Toxoplasma gondii TGGT1_239100 – 40S ribosomal protein S7

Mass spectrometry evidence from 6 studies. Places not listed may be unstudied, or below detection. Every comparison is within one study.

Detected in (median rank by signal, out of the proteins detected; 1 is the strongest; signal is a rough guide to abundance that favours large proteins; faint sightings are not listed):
tachyzoites  #72 of 4400 (3 studies, 50 to 110)
cultured cells  #79 of 2600 (1 study)

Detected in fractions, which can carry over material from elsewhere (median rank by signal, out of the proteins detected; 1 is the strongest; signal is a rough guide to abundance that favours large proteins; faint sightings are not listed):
tachyzoites, cytoskeleton  #67 of 980 (1 study)

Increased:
Toxoplasma gondii infection vs uninfected, in cultured human cells: quantified only in infected (n=6)